## C6SVB8, 40S ribosomal protein S24, Glycine max

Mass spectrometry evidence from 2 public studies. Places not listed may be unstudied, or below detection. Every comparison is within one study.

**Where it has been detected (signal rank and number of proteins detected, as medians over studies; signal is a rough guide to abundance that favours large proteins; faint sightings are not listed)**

leaf | no. 780 of 1800 (1 study)
seed | no. 2000 of 3500 (1 study)

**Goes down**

low phosphate vs high phosphate [first trifoliate leaves of soybean (Williams 82) seedlings grown hydroponically]: 1.6-fold (n=3)